4-Methylcatechol sulfate

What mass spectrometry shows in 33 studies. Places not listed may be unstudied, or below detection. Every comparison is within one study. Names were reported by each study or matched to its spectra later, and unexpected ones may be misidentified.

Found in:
blood plasma (Homo sapiens) — 10 studies
blood serum (Homo sapiens) — 5 studies
blood serum (Mus musculus) — 5 studies
urine (Homo sapiens) — 3 studies
blood plasma (Mus musculus) — 3 studies
skeletal muscle (Bos taurus) — 2 studies
feces (Homo sapiens) — 2 studies
right ventricle (Rattus norvegicus) — 2 studies
blood serum (Homo sapiens with Plasmodium falciparum) — 1 study
cerebrospinal fluid (Homo sapiens) — 1 study
blood plasma (Mus musculus with Plasmodium chabaudi) — 1 study
cultured kidney cells (Mus musculus) — 1 study
heart (Mus musculus) — 1 study
colon mucosa (Mus musculus) — 1 study
gastrocnemius muscle (Mus musculus) — 1 study
blood plasma (Rattus norvegicus) — 1 study

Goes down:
4-day vegetarian diet vs habitual omnivorous diet, in blood plasma of healthy omnivorous adult women: 2.1× (n=35)
antibiotic cocktail vs normal drinking water, both exposed to air, in serum of adult male C57BL/6J mice: 6.3× (n=7)
pasture-finished vs grain-finished, in cooked pectoralis profundus muscle of Black Angus cattle: 5× (n=18)
4-day vegetarian diet vs habitual omnivorous diet, in urine of healthy omnivorous adult women: 1.7× (n=35)